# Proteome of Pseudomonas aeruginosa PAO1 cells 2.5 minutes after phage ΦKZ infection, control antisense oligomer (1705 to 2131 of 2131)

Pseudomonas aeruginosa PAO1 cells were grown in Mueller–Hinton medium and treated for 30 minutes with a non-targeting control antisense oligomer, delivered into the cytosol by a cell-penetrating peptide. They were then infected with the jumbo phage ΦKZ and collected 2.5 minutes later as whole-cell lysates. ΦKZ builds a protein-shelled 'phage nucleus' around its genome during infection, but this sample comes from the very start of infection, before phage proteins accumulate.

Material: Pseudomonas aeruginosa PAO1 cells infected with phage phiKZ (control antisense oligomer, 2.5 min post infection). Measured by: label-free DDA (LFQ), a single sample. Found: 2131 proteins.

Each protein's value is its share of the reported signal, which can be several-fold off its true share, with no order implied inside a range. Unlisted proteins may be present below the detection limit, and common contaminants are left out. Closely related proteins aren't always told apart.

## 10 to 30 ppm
- aat (leucyl/phenylalanyl-tRNA--protein transferase)
- algQ (anti-RNA polymerase sigma 70 factor)
- amgS (protein AmgS)
- aph (aminoglycoside 3-N-acetyltransferase)
- aroQ1 (3-dehydroquinate dehydratase)
- aruH (arginine:pyruvate transaminase AruH)
- bdlA (biofilm dispersion protein)
- bfrA (bacterioferritin)
- bglX (beta-glucosidase)
- blc (outer membrane lipoprotein Blc)
- cat (chloramphenicol acetyltransferase)
- cbpA (cAMP-binding protein A)
- cbpD (chitin-binding protein CbpD)
- cbrA (two-component sensor CbrA)
- cca (multifunctional tRNA nucleotidyl transferase/23-cyclic phosphodiesterase/2nucleotidase/phosphatase)
- ccmH (cytochrome c-type biogenesis protein CcmH)
- cmk (cytidylate kinase)
- cobL (precorrin-6y-dependent methyltransferase CobL)
- cobN (cobaltochelatase subunit CobN)
- cobU (nicotinate-nucleotide--dimethylbenzimidazole phosphoribosyltransferase)
- codB (cytosine permease)
- creB (DNA-binding response regulator CreB)
- csaA (molecular chaperone CsaA)
- cynR (DNA-binding transcriptional regulator CynR)
- cysW (sulfate transporter CysW)
- dauB (NAD(P)H-dependent anabolic L-arginine dehydrogenase DauB)
- dgt (deoxyguanosinetriphosphate triphosphohydrolase)
- erdR (response regulator ErdR)
- estX (hydrolase)
- eutB (ethanolamine ammonia-lyase large subunit)
- fadD2 (long-chain-fatty-acid--CoA ligase)
- fis (Fis family transcriptional regulator)
- flhF (flagellar biosynthesis regulator FlhF)
- fliI (flagellum-specific ATP synthase)
- fmt (methionyl-tRNA formyltransferase)
- ftsW (cell division protein FtsW)
- fumC1 (fumarate hydratase)
- gacA (response regulator GacA)
- gdhA (glutamate dehydrogenase)
- glmR (GlmR transcriptional regulator)
- glnD (bifunctional uridylyltransferase/uridylyl-removing protein)
- glpT (sn-glycerol-3-phosphate transporter)
- hcnC (hydrogen cyanide synthase subunit HcnC)
- holA (DNA polymerase III subunit delta)
- holB (DNA polymerase III subunit delta)
- hprA (glycerate dehydrogenase)
- hutI (imidazolonepropionase)
- ilvA2 (threonine dehydratase)
- iscA (iron-binding protein IscA)
- kup (potassium transport system protein kup)
- ladS (lost adherence sensor LadS)
- lasA (protease LasA)
- liuE (3-hydroxy-3-isohexenylglutaryl-CoA/hydroxy-methylglutaryl-CoA lyase)
- liuR (liu genes regulator)
- lpxK (tetraacyldisaccharide 4-kinase)
- mexI (resistance-nodulation-cell division (RND) efflux transporter)
- mltB1 (murein hydrolase B)
- moaA2 (cyclic pyranopterin monophosphate synthase)
- moaC (molybdenum cofactor biosynthesis protein MoaC)
- morA (motility regulator)
- motD (flagellar motor protein MotD)
- mtlZ (fructokinase)
- mttC (secretion protein MttC)
- NC_002516.2_prot_NP_248783.1_94 (hypothetical protein)
- NC_002516.2_prot_NP_248784.1_95 (hypothetical protein)
- NC_002516.2_prot_NP_248805.1_116 (hypothetical protein)
- NC_002516.2_prot_NP_248812.1_123 (hypothetical protein)
- NC_002516.2_prot_NP_248813.1_124 (transcriptional regulator)
- NC_002516.2_prot_NP_248822.1_133 (beta alanine--pyruvate transaminase)
- NC_002516.2_prot_NP_248849.1_160 (transcriptional regulator)
- NC_002516.2_prot_NP_248857.1_167 (transcriptional regulator)
- NC_002516.2_prot_NP_248862.1_172 (hypothetical protein)
- NC_002516.2_prot_NP_248953.1_263 (hypothetical protein)
- NC_002516.2_prot_NP_248958.1_267 (hypothetical protein)
- NC_002516.2_prot_NP_248999.1_309 (hypothetical protein)
- NC_002516.2_prot_NP_249036.1_346 (hypothetical protein)
- NC_002516.2_prot_NP_249057.1_367 (coniferyl aldehyde dehydrogenase)
- NC_002516.2_prot_NP_249078.1_388 (non-canonical purine NTP pyrophosphatase)
- NC_002516.2_prot_NP_249080.1_390 (hypothetical protein)
- NC_002516.2_prot_NP_249109.1_419 (hypothetical protein)
- NC_002516.2_prot_NP_249127.1_437 (transcriptional regulator)
- NC_002516.2_prot_NP_249150.1_461 (chaperone protein ClpB)
- NC_002516.2_prot_NP_249158.1_469 (hypothetical protein)
- NC_002516.2_prot_NP_249186.1_497 (hypothetical protein)
- NC_002516.2_prot_NP_249187.1_498 (hypothetical protein)
- NC_002516.2_prot_NP_249225.1_536 (hypothetical protein)
- NC_002516.2_prot_NP_249227.1_538 (hypothetical protein)
- NC_002516.2_prot_NP_249238.1_549 (transcriptional regulator)
- NC_002516.2_prot_NP_249240.1_551 (hypothetical protein)
- NC_002516.2_prot_NP_249293.1_604 (ABC transporter)
- NC_002516.2_prot_NP_249311.1_622 (bacteriophage protein)
- NC_002516.2_prot_NP_249314.1_625 (bacteriophage protein)
- NC_002516.2_prot_NP_249348.1_657
- NC_002516.2_prot_NP_249349.1_658 (short-chain dehydrogenase)
- NC_002516.2_prot_NP_249351.1_660 (hypothetical protein)
- NC_002516.2_prot_NP_249399.1_709 (transcriptional regulator)
- NC_002516.2_prot_NP_249435.1_745 (enoyl-CoA hydratase)
- NC_002516.2_prot_NP_249448.1_757 (two-component sensor)
- NC_002516.2_prot_NP_249449.1_758 (hypothetical protein)
- NC_002516.2_prot_NP_249466.1_775 (tRNA (cmo5U34)-methyltransferase)
- NC_002516.2_prot_NP_249472.1_781 (hypothetical protein)
- NC_002516.2_prot_NP_249546.1_855 (hypothetical protein)
- NC_002516.2_prot_NP_249591.1_900 (hypothetical protein)
- NC_002516.2_prot_NP_249611.1_920 (hypothetical protein)
- NC_002516.2_prot_NP_249781.1_1089 (hypothetical protein)
- NC_002516.2_prot_NP_249801.1_1109 (hypothetical protein)
- NC_002516.2_prot_NP_249818.1_1127 (oxidoreductase)
- NC_002516.2_prot_NP_249819.1_1128 (transcriptional regulator)
- NC_002516.2_prot_NP_249872.1_1180 (sensor protein)
- NC_002516.2_prot_NP_249892.1_1200 (transcriptional regulator)
- NC_002516.2_prot_NP_249897.1_1205 (hypothetical protein)
- NC_002516.2_prot_NP_249913.1_1221 (membrane-bound lytic murein transglycosylase A)
- NC_002516.2_prot_NP_249934.1_1242 (sensor/response regulator hybrid protein)
- NC_002516.2_prot_NP_249960.1_1268 (transcriptional regulator)
- NC_002516.2_prot_NP_249974.1_1282 (transcriptional regulator)
- NC_002516.2_prot_NP_249976.1_1284 (transcriptional regulator)
- NC_002516.2_prot_NP_250026.1_1334 (two-component response regulator)
- NC_002516.2_prot_NP_250068.1_1376 (hypothetical protein)
- NC_002516.2_prot_NP_250087.1_1395 (two-component sensor)
- NC_002516.2_prot_NP_250098.1_1406 (hypothetical protein)
- NC_002516.2_prot_NP_250104.1_1412 (transcriptional regulator)
- NC_002516.2_prot_NP_250154.1_1462 (hypothetical protein)
- NC_002516.2_prot_NP_250161.1_1469 (short-chain dehydrogenase)
- NC_002516.2_prot_NP_250195.1_1504 (transcriptional regulator)
- NC_002516.2_prot_NP_250200.1_1509 (hypothetical protein)
- NC_002516.2_prot_NP_250261.1_1570 (transcriptional regulator)
- NC_002516.2_prot_NP_250286.1_1596 (hypothetical protein)
- NC_002516.2_prot_NP_250302.1_1612 (sensor/response regulator hybrid protein)
- NC_002516.2_prot_NP_250315.1_1625 (hypothetical protein)
- NC_002516.2_prot_NP_250331.1_1641 (hypothetical protein)
- NC_002516.2_prot_NP_250332.1_1642 (hypothetical protein)
- NC_002516.2_prot_NP_250343.1_1654 (hypothetical protein)
- NC_002516.2_prot_NP_250370.1_1681 (hypothetical protein)
- NC_002516.2_prot_NP_250427.1_1738 (acetyl-CoA acetyltransferase)
- NC_002516.2_prot_NP_250443.1_1754 (2-dehydropantoate 2-reductase)
- NC_002516.2_prot_NP_250450.1_1761 (transcriptional regulator)
- NC_002516.2_prot_NP_250451.1_1762 (transcriptional regulator)
- NC_002516.2_prot_NP_250480.1_1791 (hypothetical protein)
- NC_002516.2_prot_NP_250483.1_1794 (UDP-2,3-diacylglucosamine hydrolase)
- NC_002516.2_prot_NP_250520.1_1832 (hypothetical protein)
- NC_002516.2_prot_NP_250522.1_1834 (hypothetical protein)
- NC_002516.2_prot_NP_250535.1_1848 (hypothetical protein)
- NC_002516.2_prot_NP_250538.1_1851 (Fe/S biogenesis protein NfuA)
- NC_002516.2_prot_NP_250548.1_1861 (hypothetical protein)
- NC_002516.2_prot_NP_250585.1_1899 (hypothetical protein)
- NC_002516.2_prot_NP_250631.1_1944 (hypothetical protein)
- NC_002516.2_prot_NP_250687.1_2000 (acetoacetyl-CoA synthetase)
- NC_002516.2_prot_NP_250753.1_2065 (hypothetical protein)
- NC_002516.2_prot_NP_250759.1_2071 (carbamoyl transferase)
- NC_002516.2_prot_NP_250800.1_2112 (hypothetical protein)
- NC_002516.2_prot_NP_250806.1_2118 (hypothetical protein)
- NC_002516.2_prot_NP_250971.1_2283 (transcriptional regulator)
- NC_002516.2_prot_NP_250991.1_2303 (hypothetical protein)
- NC_002516.2_prot_NP_251012.1_2324 (gluconate permease)
- NC_002516.2_prot_NP_251042.1_2354 (glycerophosphoryl diester phosphodiesterase)
- NC_002516.2_prot_NP_251098.1_2408 (ABC transporter ATP-binding protein)
- NC_002516.2_prot_NP_251126.1_2436 (hypothetical protein)
- NC_002516.2_prot_NP_251139.1_2449 (transcriptional regulator)
- NC_002516.2_prot_NP_251193.1_2500 (hypothetical protein)
- NC_002516.2_prot_NP_251217.1_2524 (resistance-nodulation-cell division (RND) efflux transporter)
- NC_002516.2_prot_NP_251223.1_2530 (sodium:alanine symporter)
- NC_002516.2_prot_NP_251232.1_2539 (hypothetical protein)
- NC_002516.2_prot_NP_251233.1_2540 (hypothetical protein)
- NC_002516.2_prot_NP_251245.1_2552 (AMP-binding protein)
- NC_002516.2_prot_NP_251249.1_2556 (hypothetical protein)
- NC_002516.2_prot_NP_251299.1_2607 (hypothetical protein)
- NC_002516.2_prot_NP_251373.1_2680 (serine/threonine dehydratase)
- NC_002516.2_prot_NP_251451.1_2760 (hypothetical protein)
- NC_002516.2_prot_NP_251478.1_2789 (chemotaxis transducer)
- NC_002516.2_prot_NP_251492.1_2802 (transcriptional regulator)
- NC_002516.2_prot_NP_251496.1_2806 (7-cyano-7-deazaguanine reductase)
- NC_002516.2_prot_NP_251516.1_2825 (glutathione peroxidase)
- NC_002516.2_prot_NP_251531.1_2840 (enoyl-CoA hydratase)
- NC_002516.2_prot_NP_251645.1_2954 (hypothetical protein)
- NC_002516.2_prot_NP_251649.1_2958 (hypothetical protein)
- NC_002516.2_prot_NP_251662.1_2971 (hypothetical protein)
- NC_002516.2_prot_NP_251712.1_3021 (hypothetical protein)
- NC_002516.2_prot_NP_251736.1_3045 (hypothetical protein)
- NC_002516.2_prot_NP_251742.1_3051 (hypothetical protein)
- NC_002516.2_prot_NP_251760.1_3069 (hypothetical protein)
- NC_002516.2_prot_NP_251765.1_3074 (hypothetical protein)
- NC_002516.2_prot_NP_251777.1_3086 (hypothetical protein)
- NC_002516.2_prot_NP_251812.1_3121 (transcriptional regulator)
- NC_002516.2_prot_NP_251818.1_3127 (short-chain dehydrogenase)
- NC_002516.2_prot_NP_251819.1_3128 (tRNA-dihydrouridine synthase C)
- NC_002516.2_prot_NP_251825.1_3134 (transcriptional regulator)
- NC_002516.2_prot_NP_251916.1_3222 (hydrolase)
- NC_002516.2_prot_NP_251918.1_3224 (ABC transporter ATP-binding protein/permease)
- NC_002516.2_prot_NP_251920.1_3226 (hypothetical protein)
- NC_002516.2_prot_NP_251932.1_3238 (lipid A biosynthesis lauroyl acyltransferase)
- NC_002516.2_prot_NP_251961.1_3267 (two-component sensor)
- NC_002516.2_prot_NP_251975.1_3281 (ECF subfamily sigma-70 factor)
- NC_002516.2_prot_NP_251985.1_3291 (HIT family protein)
- NC_002516.2_prot_NP_251991.1_3297 (hypothetical protein)
- NC_002516.2_prot_NP_251994.1_3300 (hypothetical protein)
- NC_002516.2_prot_NP_252003.1_3310 (hypothetical protein)
- NC_002516.2_prot_NP_252040.1_3347 (flagellar basal body P-ring biosynthesis protein FlgA)
- NC_002516.2_prot_NP_252043.1_3350 (hypothetical protein)
- NC_002516.2_prot_NP_252140.1_3449 (antioxidant protein)
- NC_002516.2_prot_NP_252181.1_3490 (electron transport complex subunit C)
- NC_002516.2_prot_NP_252216.1_3524 (hypothetical protein)
- NC_002516.2_prot_NP_252328.1_3637 (tRNA(Ile)-lysidine synthase)
- NC_002516.2_prot_NP_252357.1_3666 (cysteine desulfurase)
- NC_002516.2_prot_NP_252359.1_3668 (hypothetical protein)
- NC_002516.2_prot_NP_252366.1_3675 (resistance-nodulation-cell division (RND) efflux transporter)
- NC_002516.2_prot_NP_252385.1_3694 (hypothetical protein)
- NC_002516.2_prot_NP_252396.1_3706 (hypothetical protein)
- NC_002516.2_prot_NP_252401.1_3711 (hypothetical protein)
- NC_002516.2_prot_NP_252412.1_3722 (FMN oxidoreductase)
- NC_002516.2_prot_NP_252422.1_3732 (hypothetical protein)
- NC_002516.2_prot_NP_252447.1_3758 (N-acetylglucosamine-6-phosphate deacetylase)
- NC_002516.2_prot_NP_252449.1_3760 (N-acetyl-D-glucosamine phosphotransferase system transporter)
- NC_002516.2_prot_NP_252456.1_3767 (hypothetical protein)
- NC_002516.2_prot_NP_252476.1_3787 (hypothetical protein)
- NC_002516.2_prot_NP_252484.1_3795 (oxidoreductase)
- NC_002516.2_prot_NP_252525.1_3836 (hypothetical protein)
- NC_002516.2_prot_NP_252529.1_3840 (SAM-dependent methyltransferase)
- NC_002516.2_prot_NP_252545.1_3855 (hypothetical protein)
- NC_002516.2_prot_NP_252555.1_3866 (pyocin protein)
- NC_002516.2_prot_NP_252572.1_3883 (short-chain dehydrogenase)
- NC_002516.2_prot_NP_252575.1_3886 (hypothetical protein)
- NC_002516.2_prot_NP_252613.1_3925 (long-chain-fatty-acid--CoA ligase)
- NC_002516.2_prot_NP_252650.1_3962 (ATP-dependent helicase)
- NC_002516.2_prot_NP_252671.1_3984 (metalloprotease)
- NC_002516.2_prot_NP_252684.1_3996 (transcriptional regulator)
- NC_002516.2_prot_NP_252687.1_3999 (hypothetical protein)
- NC_002516.2_prot_NP_252693.1_4005 (23S rRNA (pseudouridine(1915)-N(3))-methyltransferase RlmH)
- NC_002516.2_prot_NP_252721.1_4033 (two-component response regulator)
- NC_002516.2_prot_NP_252724.1_4036 (hypothetical protein)
- NC_002516.2_prot_NP_252834.1_4145 (transcriptional regulator)
- NC_002516.2_prot_NP_252923.1_4233 (major facilitator superfamily transporter)
- NC_002516.2_prot_NP_253042.1_4353 (hypothetical protein)
- NC_002516.2_prot_NP_253051.1_4362 (oxidoreductase)
- NC_002516.2_prot_NP_253061.1_4372 (hypothetical protein)
- NC_002516.2_prot_NP_253065.1_4376 (multidrug efflux protein)
- NC_002516.2_prot_NP_253071.1_4382 (two-component response regulator)
- NC_002516.2_prot_NP_253125.1_4436 (acyl-CoA dehydrogenase)
- NC_002516.2_prot_NP_253130.1_4441 (hypothetical protein)
- NC_002516.2_prot_NP_253188.1_4499 (metallopeptidase)
- NC_002516.2_prot_NP_253189.1_4500 (transcriptional regulator)
- NC_002516.2_prot_NP_253196.1_4507 (peptide ABC transporter ATP-binding protein)
- NC_002516.2_prot_NP_253203.1_4514 (oxidoreductase)
- NC_002516.2_prot_NP_253204.1_4515 (iron transport outer membrane receptor)
- NC_002516.2_prot_NP_253205.1_4516 (hydroxylase)
- NC_002516.2_prot_NP_253233.1_4543 (hypothetical protein)
- NC_002516.2_prot_NP_253248.1_4558 (FkbP-type peptidyl-prolyl cis-trans isomerase)
- NC_002516.2_prot_NP_253269.1_4579 (hypothetical protein)
- NC_002516.2_prot_NP_253345.1_4657 (hypothetical protein)
- NC_002516.2_prot_NP_253346.1_4658 (hypothetical protein)
- NC_002516.2_prot_NP_253468.1_4783 (hypothetical protein)
- NC_002516.2_prot_NP_253480.1_4795 (hypothetical protein)
- NC_002516.2_prot_NP_253530.1_4846 (two-component response regulator)
- NC_002516.2_prot_NP_253539.1_4855 (hypothetical protein)
- NC_002516.2_prot_NP_253586.1_4901 (aldehyde dehydrogenase)
- NC_002516.2_prot_NP_253593.1_4908 (transcriptional regulator)
- NC_002516.2_prot_NP_253605.1_4920 (hypothetical protein)
- NC_002516.2_prot_NP_253642.1_4957 (hypothetical protein)
- NC_002516.2_prot_NP_253653.1_4968 (hypothetical protein)
- NC_002516.2_prot_NP_253680.1_4995 (hypothetical protein)
- NC_002516.2_prot_NP_253689.1_5004 (hypothetical protein)
- NC_002516.2_prot_NP_253704.1_5019 (hypothetical protein)
- NC_002516.2_prot_NP_253715.1_5030 (hypothetical protein)
- NC_002516.2_prot_NP_253734.1_5049 (hypothetical protein)
- NC_002516.2_prot_NP_253808.1_5122 (hypothetical protein)
- NC_002516.2_prot_NP_253814.1_5128 (rRNA methylase)
- NC_002516.2_prot_NP_253835.1_5149 (hypothetical protein)
- NC_002516.2_prot_NP_253840.1_5154 (amino acid ABC transporter substrate-binding protein)
- NC_002516.2_prot_NP_253841.1_5155 (ABC transporter permease)
- NC_002516.2_prot_NP_253870.1_5184 (hypothetical protein)
- NC_002516.2_prot_NP_253905.1_5220 (transcriptional regulator)
- NC_002516.2_prot_NP_253973.1_5289 (hypothetical protein)
- NC_002516.2_prot_NP_253997.1_5313 (hypothetical protein)
- NC_002516.2_prot_NP_254004.1_5320 (dipeptide ABC transporter substrate-binding protein)
- NC_002516.2_prot_NP_254033.1_5349 (hypothetical protein)
- NC_002516.2_prot_NP_254126.1_5443 (glucose-6-phosphate 1-dehydrogenase)
- NC_002516.2_prot_NP_254146.1_5463 (hypothetical protein)
- NC_002516.2_prot_NP_254161.1_5478 (metalloprotease)
- NC_002516.2_prot_NP_254171.1_5487 (two-component sensor)
- NC_002516.2_prot_NP_254174.1_5490 (hypothetical protein)
- NC_002516.2_prot_NP_254233.1_5548 (hypothetical protein)
- NC_004629.1_prot_NP_803571.1_5
- NC_004629.1_prot_NP_803588.1_24
- NC_004629.1_prot_NP_803604.1_44
- NC_004629.1_prot_NP_803653.1_107
- NC_004629.1_prot_NP_803699.1_163 (virion structural protein)
- NC_004629.1_prot_NP_803700.1_164 (virion structural protein)
- NC_004629.1_prot_NP_803719.1_185
- NC_004629.1_prot_NP_803729.1_196 (internal head protein)
- NC_004629.1_prot_NP_803731.1_199
- NC_004629.1_prot_NP_803739.2_209
- NC_004629.1_prot_NP_803742.1_212 (virion structural protein)
- NC_004629.1_prot_NP_803744.1_215 (RNA polymerase beta subunit)
- NC_004629.1_prot_NP_803746.1_217 (RNA polymerase beta subunit)
- NC_004629.1_prot_NP_803768.1_240 (virion structural protein)
- NC_004629.1_prot_NP_803782.1_257
- NC_004629.1_prot_NP_803847.1_334
- NC_004629.1_prot_NP_803850.1_338
- NC_004629.1_prot_NP_803853.1_342
- nhaP (Na+/H+ antiporter NhaP)
- np20 (transcriptional regulator)
- nuh (nonspecific ribonucleoside hydrolase)
- opmQ (hypothetical protein)
- oprJ (multidrug efflux outer membrane protein OprJ)
- orn (oligoribonuclease)
- pabB (para-aminobenzoate synthase component I)
- pgl (6-phosphogluconolactonase)
- phaC1 (poly(3-hydroxyalkanoic acid) synthase)
- phoR (two-component sensor PhoR)
- phzS (hypothetical protein)
- pilG (pilus biosynthesis/twitching motility protein PilG)
- pilS (two-component sensor PilS)
- plsX (phosphate acyltransferase)
- pmrB (two-component regulator system signal sensor kinase PmrB)
- pncB2 (nicotinate phosphoribosyltransferase)
- pntAA (NAD(P) transhydrogenase subunit alpha)
- priA (primosome assembly protein PriA)
- pscC (type III secretion outer membrane protein PscC)
- pslC (biofilm formation protein PslC)
- pslG (biofilm formation protein PslG)
- pslH (biofilm formation protein PslH)
- pstA (phosphate ABC transporter permease)
- pstC (phosphate ABC transporter permease)
- ptxS (transcriptional regulator PtxS)
- purN (phosphoribosylglycinamide formyltransferase)
- pvdJ (pyoverdine biosynthesis protein PvdJ)
- pvdL (peptide synthase)
- rbsR (ribose operon repressor RbsR)
- recG (ATP-dependent DNA helicase RecG)
- recN (DNA repair protein RecN)
- recR (recombination protein RecR)
- rhdA (thiosulfate:cyanide sulfurtransferase)
- rimK (ribosomal protein S6 modification protein)
- rmd (oxidoreductase Rmd)
- rnk (nucleoside diphosphate kinase regulator)
- rocA1 (two-component response regulator RocA1)
- rpiA (ribose-5-phosphate isomerase A)
- senC (cytochrome c oxidase assembly protein SenC)
- sigX (RNA polymerase sigma factor SigX)
- soxR (redox-sensitive transcriptional activator SoxR)
- spuG (polyamine transporter PotH)
- tatC (transporter TatC)
- thiD (phosphomethylpyrimidine kinase)
- thrB (homoserine kinase)
- tonB1 (transporter TonB)
- wspF (chemotaxis-specific methylesterase)
- xcpR (type II secretion system protein E)
- xcpY (type II secretion system protein L)
- xerD (site-specific tyrosine recombinase XerD)
- ygbB (2-C-methyl-D-erythritol 2,4-cyclodiphosphate synthase)

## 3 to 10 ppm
- ambE (protein AmbE)
- atsA (arylsulfatase)
- cobC (threonine-phosphate decarboxylase)
- creC (sensory histidine kinase CreC)
- dauR (transcriptional regulator)
- exoT (exoenzyme T)
- flgD (flagellar basal body rod modification protein)
- hcnB (hydrogen cyanide synthase subunit HcnB)
- nadD (nicotinic acid mononucleotide adenylyltransferase)
- NC_002516.2_prot_NP_248853.1_163 (transcriptional regulator)
- NC_002516.2_prot_NP_248941.1_251 (hypothetical protein)
- NC_002516.2_prot_NP_249009.1_319 (hypothetical protein)
- NC_002516.2_prot_NP_249024.1_334 (hypothetical protein)
- NC_002516.2_prot_NP_249226.1_537 (transcriptional regulator)
- NC_002516.2_prot_NP_249523.1_832 (hypothetical protein)
- NC_002516.2_prot_NP_249737.1_1044 (hypothetical protein)
- NC_002516.2_prot_NP_250088.1_1396 (two-component response regulator)
- NC_002516.2_prot_NP_250292.1_1602 (aldehyde dehydrogenase)
- NC_002516.2_prot_NP_250357.1_1668 (hypothetical protein)
- NC_002516.2_prot_NP_250428.1_1739 (3-hydroxyacyl-CoA dehydrogenase)
- NC_002516.2_prot_NP_250499.1_1811 (ABC transporter permease)
- NC_002516.2_prot_NP_250533.1_1846 (hypothetical protein)
- NC_002516.2_prot_NP_250634.1_1947 (hypothetical protein)
- NC_002516.2_prot_NP_250684.1_1997 (hypothetical protein)
- NC_002516.2_prot_NP_250805.1_2117 (transcriptional regulator)
- NC_002516.2_prot_NP_250910.1_2223 (transcriptional regulator)
- NC_002516.2_prot_NP_250919.1_2232 (hypothetical protein)
- NC_002516.2_prot_NP_251094.1_2404 (hypothetical protein)
- NC_002516.2_prot_NP_251107.1_2417 (transcriptional regulator)
- NC_002516.2_prot_NP_251291.1_2599 (transcriptional regulator)
- NC_002516.2_prot_NP_251764.1_3073 (hypothetical protein)
- NC_002516.2_prot_NP_251823.1_3132 (transcriptional regulator)
- NC_002516.2_prot_NP_251862.1_3169 (phosphoglycolate phosphatase)
- NC_002516.2_prot_NP_251960.1_3266 (hypothetical protein)
- NC_002516.2_prot_NP_252150.1_3459 (acetyltransferase)
- NC_002516.2_prot_NP_252151.1_3460 (hypothetical protein)
- NC_002516.2_prot_NP_252542.1_3852 (transferase)
- NC_002516.2_prot_NP_252608.1_3920 (hypothetical protein)
- NC_002516.2_prot_NP_252821.1_4132 (hypothetical protein)
- NC_002516.2_prot_NP_252889.1_4200 (hypothetical protein)
- NC_002516.2_prot_NP_253229.1_4539 (hypothetical protein)
- NC_002516.2_prot_NP_253422.1_4737 (hypothetical protein)
- NC_002516.2_prot_NP_253455.1_4770 (hypothetical protein)
- NC_002516.2_prot_NP_253514.1_4830 (arylamine N-acetyltransferase)
- NC_002516.2_prot_NP_253873.1_5188 (iron-containing alcohol dehydrogenase)
- NC_002516.2_prot_NP_253874.1_5189 (acyl-CoA dehydrogenase)
- NC_002516.2_prot_NP_253907.1_5222 (hypothetical protein)
- NC_002516.2_prot_NP_253918.1_5233 (ABC transporter ATP-binding protein/permease)
- NC_002516.2_prot_NP_253923.1_5238 (CDP-6-deoxy-delta-3,4-glucoseen reductase)
- NC_002516.2_prot_NP_253970.1_5286 (transcriptional regulator)
- NC_002516.2_prot_NP_253980.1_5296 (transcriptional regulator)
- NC_002516.2_prot_NP_254144.1_5461 (hypothetical protein)
- NC_002516.2_prot_NP_254209.1_5525 (glutamine synthetase)
- NC_004629.1_prot_NP_803598.2_37
- NC_004629.1_prot_NP_803620.1_65 (nuclear shell protein)
- NC_004629.1_prot_NP_803646.1_99 (RNA polymerase beta subunit)
- NC_004629.1_prot_NP_803665.1_119 (virion structural protein)
- NC_004629.1_prot_NP_803685.1_149 (virion structural protein)
- NC_004629.1_prot_NP_803767.1_239 (virion structural protein)
- NC_004629.1_prot_NP_803826.1_311
- NC_004629.1_prot_NP_803864.1_360 (virion structural protein)
- NC_004629.1_prot_YP_009639939.1_337
- pcaQ (transcriptional regulator PcaQ)
- pcm (protein-L-isoaspartate O-methyltransferase)
- pdxA (4-hydroxythreonine-4-phosphate dehydrogenase)
- phr (deoxyribodipyrimidine photolyase)
- pprB (two-component response regulator PprB)
- pslA (biofilm formation protein PslA)
- pslF (biofilm formation protein PslF)
- pyrR (bifunctional pyrimidine regulatory protein PyrR/uracil phosphoribosyltransferase)

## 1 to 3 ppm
- arnF (4-amino-4-deoxy-L-arabinose-phosphoundecaprenol flippase subunit ArnF)
- NC_004629.1_prot_NP_803568.1_2
- NC_004629.1_prot_NP_803593.1_30
- NC_004629.1_prot_NP_803602.1_42
- NC_004629.1_prot_NP_803650.1_104
- NC_004629.1_prot_NP_803769.1_241 (DEAD/DEAH box helicase)
- NC_004629.1_prot_NP_803816.1_300

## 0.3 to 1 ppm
- NC_004629.1_prot_NP_803695.1_159 (virion structural protein)